Protein changes in mouse embryonic stem cells after 72 hours of epiblast-like cell induction (rows 1–288 of 1728)

Naive mouse E14TG2a embryonic stem cells were driven toward epiblast-like cells for 72 hours and compared with uninduced cells. This in vitro transition mirrors the maturation of the epiblast around implantation, when cells lose naive pluripotency factors and gain competence for lineage specification.

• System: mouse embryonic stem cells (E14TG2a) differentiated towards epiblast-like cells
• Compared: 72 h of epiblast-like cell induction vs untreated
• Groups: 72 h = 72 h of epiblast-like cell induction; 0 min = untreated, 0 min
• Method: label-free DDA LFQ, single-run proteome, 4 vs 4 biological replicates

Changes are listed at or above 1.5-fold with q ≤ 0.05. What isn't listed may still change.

Of 6822 proteins compared, 753 were higher and 975 lower in “72 h” than in “0 min”.

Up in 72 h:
DNA (cytosine-5)-methyltransferase 3A (Dnmt3a) [O88508]: 2000×, 4/4 agree; Filamin-C (Flnc) [Q8VHX6]: 590×, 4/4 agree; Sal-like protein 2 (Sall2) [Q9QX96]: 570×, 4/4 agree; Embigin (Emb) [P21995]: 430×, 4/4 agree; DNA (cytosine-5)-methyltransferase 3B (Dnmt3b) [Q3KR45]: 360×, 4/4 agree; AP-1 complex subunit mu-2 (Ap1m2) [Q9WVP1]: 240×, 4/4 agree; Peptidyl-prolyl cis-trans isomerase FKBP10 (Fkbp10) [Q61576]: 150×, 4/4 agree; Sterol O-acyltransferase 1 (Soat1) [Q61263]: 100×, 4/4 agree; Cingulin (Cgn) [P59242]: 100×, 4/4 agree; Growth factor receptor-bound protein 7 (Grb7) [Q03160]: 96×, 4/4 agree; Zyxin (Zyx) [Q62523]: 68×, 4/4 agree; Bone marrow stromal antigen 2 (Bst2) [Q8R2Q8]: 59×, 4/4 agree; Tropomyosin beta chain (Tpm2) [P58774]: 58×, 4/4 agree; Breast cancer anti-estrogen resistance protein 1 (Bcar1) [Q61140]: 54×, 4/4 agree; Carbonic anhydrase 4 (Ca4) [Q64444]: 54×, 4/4 agree; DNA (cytosine-5)-methyltransferase 3-like (Dnmt3l) [Q9CWR8]: 51×, 4/4 agree; Low-density lipoprotein receptor-related protein 2 (Lrp2) [A2ARV4]: 49×, 4/4 agree; Astrocytic phosphoprotein PEA-15 (Pea15) [Q62048]: 45×, 4/4 agree; Glutathione S-transferase theta-2 (Gstt2) [Q61133]: 43×, 4/4 agree; Drebrin (Dbn1) [Q9QXS6]: 38×, 4/4 agree; Alpha-internexin (Ina) [P46660]: 35×, 4/4 agree; Triple functional domain protein (Trio) [Q0KL02]: 32×, 4/4 agree; Keratin, type II cytoskeletal 8 (Krt8) [P11679]: 30×, 4/4 agree.
Optineurin (Optn) [Q8K3K8]: 22×, 4/4 agree; Laminin subunit beta-1 (Lamb1) [P02469]: 20×, 4/4 agree; Epithelial cell adhesion molecule (Epcam) [Q99JW5]: 17×, 4/4 agree; CAP-Gly domain-containing linker protein 1 (Clip1) [Q922J3]: 16×, 4/4 agree; FAT atypical cadherin 1 (Fat1) [F2Z4A3]: 15×, 4/4 agree; Kinesin-like protein KIF1A (Kif1a) [P33173]: 15×, 4/4 agree; Protocadherin 1 (Pcdh1) [F7BJK1]: 15×, 4/4 agree; PDZ and LIM domain protein 7 (Pdlim7) [Q3TJD7]: 12×, 4/4 agree; Dihydropyrimidinase-related protein 1 (Crmp1) [Q6P1J1]: 12×, 4/4 agree; Monocarboxylate transporter 4 (Slc16a3) [P57787]: 12×, 4/4 agree; Ribosomal protein S6 kinase alpha-6 (Rps6ka6) [Q7TPS0]: 12×, 4/4 agree; H-2 class I histocompatibility antigen, K-B alpha chain (H2-K1) [P01901]: 11×, 4/4 agree; Protein TASOR 2 (Tasor2) [Q5DTT3]: 11×, 4/4 agree; Poly(rC)-binding protein 4 (Pcbp4) [P57724]: 11×, 4/4 agree; Tyrosine-protein phosphatase non-receptor type 14 (Ptpn14) [Q62130]: 11×, 4/4 agree; Tropomyosin 1, alpha (Tpm1) [F8WID5]: 11×, 4/4 agree; Endoplasmic reticulum aminopeptidase 1 (Erap1) [Q9EQH2]: 11×, 4/4 agree; Unconventional myosin-Va (Myo5a) [Q99104]: 10×, 4/4 agree; Vertnin (Vrtn) [Q3SYK4]: 10×, 4/4 agree; Cellular retinoic acid-binding protein 2 (Crabp2) [P22935]: 9.9×, 4/4 agree; Spectrin beta chain (Sptbn2) [Q68FG2]: 9.9×, 4/4 agree; Disco-interacting protein 2 homolog B (Dip2b) [Q3UH60]: 9.8×, 4/4 agree; Receptor-type tyrosine-protein phosphatase F (Ptprf) [A2A8L5]: 9.2×, 4/4 agree.
Interferon-related developmental regulator 1 (Ifrd1) [P19182]: 8.9×, 4/4 agree; Laminin subunit alpha-5 (Lama5) [Q61001]: 8.4×, 4/4 agree; Nestin (Nes) [Q6P5H2]: 8.2×, 4/4 agree; SEC14 domain and spectrin repeat-containing protein 1 (Sestd1) [Q80UK0]: 8.2×, 4/4 agree; Pleckstrin homology domain-containing family A member 1 (Plekha1) [Q8BUL6]: 7.8×, 4/4 agree; Histone-lysine N-methyltransferase SETD7 (Setd7) [Q8VHL1]: 7.5×, 4/4 agree; Keratin, type I cytoskeletal 18 (Krt18) [P05784]: 7.5×, 4/4 agree; Dihydropyrimidinase-related protein 5 (Dpysl5) [Q9EQF6]: 7.3×, 4/4 agree; Thyroid receptor-interacting protein 6 (Trip6) [Q9Z1Y4]: 6.8×, 4/4 agree; Prostacyclin synthase (Ptgis) [O35074]: 6.7×, 4/4 agree; H2B.U histone 2 (H2bu2/H2bc26/H2bc21) [Q9D2U9]: 6.7×, 4/4 agree; Macrophage-capping protein (Capg) [P24452]: 6.7×, 4/4 agree; Nodal (Nodal) [P43021]: 6.6×, 4/4 agree; Epiplakin (Eppk1) [Q8R0W0]: 6.5×, 4/4 agree; Lipolysis-stimulated lipoprotein receptor (Lsr) [Q99KG5]: 6.5×, 4/4 agree; 5'-nucleotidase domain containing 2 (Nt5dc2) [Q91X76]: 6.4×, 4/4 agree; Cell surface hyaluronidase (Cemip2) [Q5FWI3]: 6.4×, 4/4 agree; Kinesin-like protein KIF21A (Kif21a) [Q9QXL2]: 6.2×, 4/4 agree; Secretory carrier-associated membrane protein 1 (Scamp1) [Q8K021]: 6.1×, 4/4 agree; Protein lin-28 homolog A (Lin28a) [Q8K3Y3]: 6×, 4/4 agree; Integrin alpha-3 (Itga3) [Q62470]: 5.9×, 4/4 agree; Histone H2B type 1-A (H2bc1) [P70696]: 5.9×, 4/4 agree; Epithelial splicing regulatory protein 1 (Esrp1) [Q3US41]: 5.9×, 4/4 agree.
Calponin-2 (Cnn2) [Q08093]: 5.8×, 4/4 agree; Left-right determination factor 1 (Lefty1) [Q64280]: 5.7×, 4/4 agree; Hepatoma-derived growth factor-related protein 3 (Hdgfl3) [Q9JMG7]: 5.7×, 4/4 agree; WD repeat-containing protein 35 (Wdr35) [Q8BND3]: 5.7×, 4/4 agree; Fatty acid-binding protein 5 (Fabp5) [Q05816]: 5.7×, 4/4 agree; Undifferentiated embryonic cell transcription factor 1 (Utf1) [Q6J1H4]: 5.5×, 4/4 agree; Growth factor receptor-bound protein 10 (Grb10) [Q60760]: 5.5×, 4/4 agree; CYFIP-related Rac1 interactor A (Cyria) [Q8BHZ0]: 5.5×, 4/4 agree; Synaptosomal-associated protein 47 (Snap47) [Q8R570]: 5.4×, 4/4 agree; Histone H1t (H1-6) [Q07133]: 5.4×, 4/4 agree; Neurogenic locus notch homolog protein 3 (Notch3) [Q61982]: 5.1×, 4/4 agree; BEN domain-containing protein 3 (Bend3) [Q6PAL0]: 5×, 4/4 agree; Mitochondrial import inner membrane translocase subunit Tim21 (Timm21) [Q8CCM6]: 4.9×, 4/4 agree; SWI/SNF-related matrix-associated actin-dependent regulator of chromatin subfamily A member 1 (Smarca1) [Q6PGB8]: 4.9×, 4/4 agree; Zinc finger protein ZIC 2 (Zic2) [Q62520]: 4.9×, 4/4 agree; Retinoic acid receptor gamma (Rarg) [P18911]: 4.8×, 4/4 agree; Zinc finger, MYND-type containing 8 (Zmynd8) [A2A484]: 4.8×, 4/4 agree; Transcriptional enhancer factor TEF-4 (Tead2) [P48301]: 4.8×, 4/4 agree.

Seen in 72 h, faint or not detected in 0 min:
Gap junction alpha-1 protein (Gja1) [P23242]: 4/4 replicates; Homeobox protein OTX2 (Otx2) [P80206]: 4/4 replicates; Grainyhead-like protein 2 homolog (Grhl2) [Q8K5C0]: 4/4 replicates; Matrix metalloproteinase-25 (Mmp25) [Q3U435]: 4/4 replicates; Allograft inflammatory factor 1-like (Aif1l) [Q9EQX4]: 4/4 replicates; Transgelin (Tagln) [P37804]: 4/4 replicates; Coronin-1A (Coro1a) [O89053]: 4/4 replicates; STE20/SPS1-related proline-alanine-rich protein kinase (Stk39) [Q9Z1W9]: 4/4 replicates; Ketimine reductase mu-crystallin (Crym) [O54983]: 4/4 replicates; Collagen triple helix repeat-containing protein 1 (Cthrc1) [Q9D1D6]: 4/4 replicates; Proteasome subunit beta type-10 (Psmb10) [O35955]: 4/4 replicates; Ganglioside-induced differentiation-associated protein 1-like 1 (Gdap1l1) [Q8VE33]: 4/4 replicates; Carbonic anhydrase 14 (Ca14) [Q9WVT6]: 4/4 replicates; Guanine nucleotide-binding protein G(I)/G(S)/G(O) subunit gamma-3 (Gng3) [P63216]: 4/4 replicates; Potassium channel subfamily K member 1 (Kcnk1) [O08581]: 4/4 replicates; Podoplanin (Pdpn) [Q62011]: 4/4 replicates; Zinc finger protein 7 (Zfp7) [Q3TFZ4]: 4/4 replicates; Y+L amino acid transporter 1 (Slc7a7) [Q9Z1K8]: 4/4 replicates; ATP-dependent RNA helicase DDX4 (Ddx4) [Q61496]: 4/4 replicates; Polypeptide N-acetylgalactosaminyltransferase 3 (Galnt3) [P70419]: 4/4 replicates; Calponin-1 (Cnn1) [Q08091]: 4/4 replicates; 1-acyl-sn-glycerol-3-phosphate acyltransferase delta (Agpat4) [Q8K4X7]: 4/4 replicates.
Tetratricopeptide repeat protein 21B (Ttc21b) [Q0HA38]: 4/4 replicates; Ras-related protein Rab-25 (Rab25) [Q9WTL2]: 4/4 replicates; FLYWCH family member 2 (Flywch2) [Q9CQE9]: 4/4 replicates; Tyrosine-protein phosphatase non-receptor type 3 (Ptpn3) [A2ALK8]: 4/4 replicates; Metal cation symporter ZIP14 (Slc39a14) [Q75N73]: 4/4 replicates; Sortilin (Sort1) [Q6PHU5]: 4/4 replicates; NACHT, LRR and PYD domains-containing protein 4C (Nlrp4c) [Q3TKR3]: 4/4 replicates; Uncharacterized protein C15orf39 homolog (Q3TEI4): 4/4 replicates; Rho guanine nucleotide exchange factor 16 (Arhgef16) [Q3U5C8]: 4/4 replicates; Glycine amidinotransferase, mitochondrial (Gatm) [Q9D964]: 4/4 replicates; PDZ and LIM domain protein 3 (Pdlim3) [O70209]: 4/4 replicates; Carbonic anhydrase 3 (Ca3) [P16015]: 4/4 replicates; Semaphorin-6A (Sema6a) [O35464]: 4/4 replicates; Zinc finger protein 930 (Zfp930) [F6YAM1]: 4/4 replicates; Glutathione S-transferase Mu 5 (Gstm5) [P48774]: 4/4 replicates; Serine/threonine-protein phosphatase 4 regulatory subunit 4 (Ppp4r4) [Q8C0Y0]: 4/4 replicates; Excitatory amino acid transporter 1 (Slc1a3) [P56564]: 4/4 replicates; Uncharacterized protein C1orf198 homolog (Q8C3W1): 4/4 replicates; Protein sprouty homolog 4 (Spry4) [Q9WTP2]: 4/4 replicates; CaM kinase-like vesicle-associated protein (Camkv) [Q3UHL1]: 4/4 replicates; Ephrin-B2 (Efnb2) [P52800]: 4/4 replicates; Protogenin (Prtg) [Q2EY15]: 4/4 replicates.
ADP-ribosylation factor-like protein 4C (Arl4c) [P61208]: 4/4 replicates; Myosin regulatory light chain 10 (Myl10) [Q62082]: 4/4 replicates; Ubiquitin-conjugating enzyme E2 E2 (Ube2e2) [Q91W82]: 4/4 replicates; Mitogen-activated protein kinase kinase kinase 3 (Map3k3) [Q61084]: 4/4 replicates; Autotaxin (Enpp2) [Q9R1E6]: 4/4 replicates; tRNA-queuosine alpha-mannosyltransferase (Gtdc1) [Q8BW56]: 4/4 replicates; Multiple PDZ domain protein (Mpdz) [Q8VBX6]: 4/4 replicates; Dual specificity protein phosphatase CDC14A (Cdc14a) [Q6GQT0]: 4/4 replicates.

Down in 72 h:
Steroid hormone receptor ERR2 (Esrrb) [Q61539]: 86×, 4/4 agree; Dimethylglycine dehydrogenase, mitochondrial (Dmgdh) [Q9DBT9]: 81×, 3/3 agree; Transcription factor CP2-like protein 1 (Tfcp2l1) [Q3UNW5]: 77×, 4/4 agree; Myoferlin (Myof) [Q69ZN7]: 57×, 4/4 agree; Acetyl-coenzyme A synthetase 2-like, mitochondrial (Acss1) [Q99NB1]: 47×, 2/2 agree; Mast/stem cell growth factor receptor Kit (Kit) [P05532]: 44×, 4/4 agree; Betaine--homocysteine S-methyltransferase 1 (Bhmt) [O35490]: 42×, 2/2 agree; Cytosolic 10-formyltetrahydrofolate dehydrogenase (Aldh1l1) [Q8R0Y6]: 37×, 4/4 agree; Protein FAM25A (Fam25a) [Q8CF02]: 36×, 4/4 agree; Deleted in azoospermia-like (Dazl) [Q64368]: 34×, 4/4 agree; Carnitine O-palmitoyltransferase 1, liver isoform (Cpt1a) [P97742]: 31×, 4/4 agree; C->U-editing enzyme APOBEC-2 (Apobec2) [Q9WV35]: 27×, 4/4 agree; F-box only protein 15 (Fbxo15) [Q9QZN0]: 25×, 3/3 agree; Protein cordon-bleu (Cobl) [Q5NBX1]: 25×, 3/3 agree; Testis development-related protein (Tdrp) [Q8C5P7]: 23×, 2/2 agree; Peroxisomal acyl-coenzyme A oxidase 3 (Acox3) [Q9EPL9]: 23×, 2/2 agree; Beta-galactosidase (Glb1) [P23780]: 22×, 4/4 agree; AHNAK nucleoprotein (Ahnak) [E9Q616]: 21×, 4/4 agree; Zinc finger CCCH-type antiviral protein 1 (Zc3hav1) [Q3UPF5]: 21×, 2/2 agree; Leukocyte elastase inhibitor A (Serpinb1a) [Q9D154]: 19×, 2/2 agree; Erythrocyte membrane protein band 4.1 like 1 (Epb41l1) [A2AUK5]: 19×, 4/4 agree; Epoxide hydrolase 1 (Ephx1) [Q9D379]: 17×, 4/4 agree; Annexin A1 (Anxa1) [P10107]: 17×, 4/4 agree; PRAME like 30 (Pramel30) [L7MU96]: 17×, 3/3 agree; Neprilysin (Mme) [Q61391]: 15×, 3/3 agree; Auxilin (Dnajc6) [Q80TZ3]: 15×, 2/2 agree.
Early endosome antigen 1 (Eea1) [Q8BL66]: 15×, 4/4 agree; Signal transducer and activator of transcription 3 (Stat3) [P42227]: 15×, 4/4 agree; Peroxisomal bifunctional enzyme (Ehhadh) [Q9DBM2]: 15×, 4/4 agree; Receptor-interacting serine/threonine-protein kinase 3 (Ripk3) [Q9QZL0]: 15×, 4/4 agree; R86 (Serpinb9b) [Q9DAV6]: 15×, 4/4 agree; Signal transducer and activator of transcription 1 (Stat1) [P42225]: 14×, 2/2 agree; Creatine kinase U-type, mitochondrial (Ckmt1) [P30275]: 13×, 4/4 agree; Aurora kinase C (Aurkc) [O88445]: 13×, 4/4 agree; Bifunctional epoxide hydrolase 2 (Ephx2) [P34914]: 12×, 4/4 agree; Dipeptidyl peptidase 4 (Dpp4) [P28843]: 12×, 4/4 agree; Creatine kinase B-type (Ckb) [Q04447]: 12×, 4/4 agree; N-acylglucosamine 2-epimerase (Renbp) [P82343]: 12×, 4/4 agree; L-threonine 3-dehydrogenase, mitochondrial (Tdh) [Q8K3F7]: 12×, 4/4 agree; Core histone macro-H2A.1 (Macroh2a1) [Q9QZQ8]: 12×, 4/4 agree; Lactadherin (Mfge8) [P21956]: 12×, 4/4 agree; Lymphocyte antigen 75 (Ly75) [Q60767]: 12×, 4/4 agree; Intercellular adhesion molecule 1 (Icam1) [P13597]: 11×, 4/4 agree; Mitochondrial carnitine/acylcarnitine carrier protein (Slc25a20) [Q9Z2Z6]: 11×, 3/3 agree; Fatty acid-binding protein, heart (Fabp3) [P11404]: 11×, 4/4 agree; Melanoregulin (Mreg) [Q6NVG5]: 10×, 2/2 agree; NPC intracellular cholesterol transporter 2 (Npc2) [Q9Z0J0]: 10×, 4/4 agree; SH3 domain-binding protein 1 (Sh3bp1) [P55194]: 10×, 4/4 agree; Methylcytosine dioxygenase TET2 (Tet2) [Q4JK59]: 9.9×, 4/4 agree; Tripartite motif family-like 2 (Triml2) [E9PW10]: 9.4×, 4/4 agree; Heat shock protein beta-1 (Hspb1) [P14602]: 9.4×, 4/4 agree; Endoglin (Eng) [Q63961]: 9×, 3/3 agree.
Serine/threonine-protein kinase (Ulk1) [Q6PB82]: 9×, 4/4 agree; Fructose-1,6-bisphosphatase isozyme 2 (Fbp2) [P70695]: 8.5×, 2/2 agree; Isochorismatase domain-containing protein 2A (Isoc2a) [P85094]: 8.5×, 4/4 agree; Eukaryotic translation initiation factor 4C (Eif1ad15) [J3QNT6]: 8.4×, 4/4 agree; Neural cell adhesion molecule 1 (Ncam1) [P13595]: 8.4×, 3/3 agree; Alkaline phosphatase, tissue-nonspecific isozyme (Alpl) [P09242]: 8.2×, 4/4 agree; Zinc finger protein 57 (Zfp57) [Q8C6P8]: 8.2×, 4/4 agree; Engulfment and cell motility protein 2 (Elmo2) [Q8BHL5]: 7.9×, 4/4 agree; D-beta-hydroxybutyrate dehydrogenase, mitochondrial (Bdh1) [Q80XN0]: 7.8×, 4/4 agree; Prolyl 3-hydroxylase 1 (P3h1) [Q3V1T4]: 7.4×, 4/4 agree; Uridine phosphorylase 1 (Upp1) [P52624]: 7.3×, 4/4 agree; MORC family CW-type zinc finger protein 1 (Morc1) [Q9WVL5]: 7.3×, 3/3 agree; ADP-ribosyl cyclase/cyclic ADP-ribose hydrolase 1 (Cd38) [P56528]: 7.3×, 3/3 agree; Endophilin-A1 (Sh3gl2) [Q62420]: 7.3×, 3/3 agree; F-box only protein 6 (Fbxo6) [Q9QZN4]: 7.2×, 4/4 agree; Solute carrier family 2, facilitated glucose transporter member 3 (Slc2a3) [P32037]: 7.1×, 4/4 agree; Ras GTPase-activating protein 4 (Rasa4) [Q6PFQ7]: 7.1×, 3/3 agree; Polypeptide N-acetylgalactosaminyltransferase 1 (Galnt1) [O08912]: 7×, 4/4 agree; Ahnak2 [E9PYB0]: 7×, 2/2 agree; Mitochondrial pyruvate carrier 2 (Mpc2) [Q9D023]: 7×, 3/3 agree; CD9 antigen (Cd9) [P40240]: 6.9×, 4/4 agree; Cytochrome c oxidase subunit 7A1, mitochondrial (Cox7a1) [P56392]: 6.8×, 2/2 agree; Nidogen-1 (Nid1) [P10493]: 6.7×, 2/2 agree; Bromodomain adjacent to zinc finger domain protein 2B (Baz2b) [A2AUY4]: 6.4×, 3/3 agree; Zinc finger and SCAN domain containing protein 4C (Zscan4c) [Q80VJ6]: 6.3×, 4/4 agree; Calpain-1 catalytic subunit (Capn1) [O35350]: 6.2×, 4/4 agree.
NFATC2-interacting protein (Nfatc2ip) [O09130]: 6.1×, 4/4 agree; Cell surface A33 antigen (Gpa33) [Q9JKA5]: 6×, 2/2 agree; Calpain-5 (Capn5) [O08688]: 6×, 4/4 agree; Adenylate kinase 4, mitochondrial (Ak4) [Q9WUR9]: 6×, 4/4 agree; Vimentin (Vim) [P20152]: 6×, 4/4 agree; Kynurenine--oxoglutarate transaminase 3 (Kyat3) [Q71RI9]: 5.9×, 4/4 agree; Myotubularin-related protein 12 (Mtmr12) [Q80TA6]: 5.8×, 4/4 agree; Telomeric repeat-binding factor 2 (Terf2) [O35144]: 5.8×, 4/4 agree; Mitochondrial antiviral-signaling protein (Mavs) [Q8VCF0]: 5.4×, 4/4 agree.

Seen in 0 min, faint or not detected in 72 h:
PHD finger protein 11 (Phf11) [A6H5X4]: 4/4 replicates; Adhesion G protein-coupled receptor E5 (Adgre5) [Q9Z0M6]: 4/4 replicates; Serine (or cysteine) peptidase inhibitor, clade B, member 6c (Serpinb6c) [W4VSP4]: 4/4 replicates; T-box transcription factor TBX3 (Tbx3) [P70324]: 4/4 replicates; T-cell leukemia/lymphoma protein 1A (Tcl1a) [P56280]: 4/4 replicates; Myotubularin (Mtm1) [Q9Z2C5]: 4/4 replicates; L-fucose dehydrogenase (Hsd17b14) [E9Q3D4]: 4/4 replicates; Janus kinase and microtubule-interacting protein 1 (Jakmip1) [Q8BVL9]: 4/4 replicates; CREB/ATF bZIP transcription factor (Crebzf) [Q91ZR3]: 4/4 replicates; Mcf.2 transforming sequence (Mcf2) [Q8C067]: 4/4 replicates; Creatine kinase M-type (Ckm) [P07310]: 4/4 replicates; Glutathione S-transferase P 2 (Gstp2) [P46425]: 4/4 replicates; Receptor expression-enhancing protein 1 (Reep1) [Q8BGH4]: 4/4 replicates; S-methylmethionine--homocysteine S-methyltransferase BHMT2 (Bhmt2) [Q91WS4]: 4/4 replicates; Calretinin (Calb2) [Q08331]: 4/4 replicates; Protein Mdm4 (Mdm4) [Q3UTC9]: 4/4 replicates; Sodium- and chloride-dependent creatine transporter 1 (Slc6a8) [Q8VBW1]: 4/4 replicates; ETS-related transcription factor Elf-3 (Elf3) [Q3UPW2]: 4/4 replicates; Krueppel-like factor 4 (Klf4) [Q60793]: 4/4 replicates; Inhibitor of nuclear factor kappa-B kinase-interacting protein (Ikbip) [Q9DBZ1]: 4/4 replicates; Tetraspanin-14 (Tspan14) [Q8QZY6]: 4/4 replicates; Vitamin K-dependent protein S (Pros1) [Q08761]: 4/4 replicates; Glycogen [starch] synthase, muscle (Gys1) [Q9Z1E4]: 4/4 replicates.
Aquaporin-3 (Aqp3) [Q8R2N1]: 4/4 replicates; Protein furry homolog (Fry) [E9Q8I9]: 4/4 replicates; Dematin (Dmtn) [Q9WV69]: 4/4 replicates; Methylglutaconyl-CoA hydratase, mitochondrial (Auh) [Q9JLZ3]: 4/4 replicates; Protein-glutamine gamma-glutamyltransferase 2 (Tgm2) [P21981]: 4/4 replicates; Chromodomain Y-like protein (Cdyl) [Q9WTK2]: 4/4 replicates; Tumor suppressor ARF (Cdkn2a) [Q64364]: 4/4 replicates; Poliovirus receptor (Pvr) [Q8K094]: 4/4 replicates; Calcium-binding and coiled-coil domain-containing protein 2 (Calcoco2) [A2A6M5]: 4/4 replicates; Predicted gene 15091 (Gm15091) [B1AZM2]: 4/4 replicates; Carbonic anhydrase-related protein (Ca8) [P28651]: 4/4 replicates; Tartrate-resistant acid phosphatase type 5 (Acp5) [Q05117]: 4/4 replicates; Testis-expressed protein 264 homolog (Tex264) [E9Q137]: 4/4 replicates; Disintegrin and metalloproteinase domain-containing protein 19 (Adam19) [O35674]: 4/4 replicates; PRELI domain-containing protein 1, mitochondrial (Prelid1) [Q8R107]: 4/4 replicates; Tropomodulin-2 (Tmod2) [Q9JKK7]: 4/4 replicates; BTB/POZ domain-containing protein KCTD6 (Kctd6) [Q8BNL5]: 4/4 replicates; MAGE family member A13 (Magea13) [Q99PA7]: 4/4 replicates; Protein myomixer (Mymx) [Q2Q5T5]: 4/4 replicates; Polycystin-2 (Pkd2) [O35245]: 4/4 replicates; DNA-binding protein inhibitor ID-4 (Id4) [P41139]: 4/4 replicates; Proton-coupled zinc antiporter SLC30A2 (Slc30a2) [Q2HJ10]: 4/4 replicates; KH domain-containing protein 3 (Khdc3) [Q9CWU5]: 4/4 replicates.
Cytochrome c oxidase assembly protein COX19 (Cox19) [Q8K0C8]: 4/4 replicates; Transcription factor HES-1 (Hes1) [P35428]: 4/4 replicates; Proteasome subunit alpha type-8 (Psma8) [Q9CWH6]: 4/4 replicates; ARL14 effector protein-like (Arl14epl) [Q3UKZ7]: 4/4 replicates; Zinc finger protein 263 (Znf263) [Q8CF60]: 4/4 replicates; S-adenosylmethionine sensor upstream of mTORC1 (Samtor) [Q8BXK4]: 4/4 replicates; SWI/SNF-related matrix-associated actin-dependent regulator of chromatin subfamily D member 3 (Smarcd3) [Q6P9Z1]: 4/4 replicates; Zinc finger protein 704 (Znf704) [Q9ERQ3]: 4/4 replicates; Macrosialin (Cd68) [P31996]: 4/4 replicates; Alpha-2,8-sialyltransferase 8F (St8sia6) [Q8K4T1]: 4/4 replicates; Zinc finger protein 26 (Zfp26) [P10076]: 4/4 replicates; Protein artemis (Dclre1c) [Q8K4J0]: 4/4 replicates; Oocyte-expressed protein homolog (Ooep) [Q9CWE6]: 4/4 replicates; TRAF3-interacting JNK-activating modulator (Traf3ip3) [Q8C0G2]: 4/4 replicates; B-cell lymphoma 3 protein homolog (Bcl3) [Q9Z2F6]: 4/4 replicates; Immunoglobulin-like domain-containing receptor 1 (Ildr1) [Q8CBR1]: 4/4 replicates.

Epithelial proteins such as Krt8, Epcam, cingulin and Grhl2 increase alongside Otx2 and the Dnmt3 methyltransferases, fitting the epithelial, primed-like epiblast character. Naive-state factors Esrrb, Tfcp2l1, Tbx3 and Dazl are strongly reduced or not detected, as are Stat3 and several fatty-acid oxidation enzymes.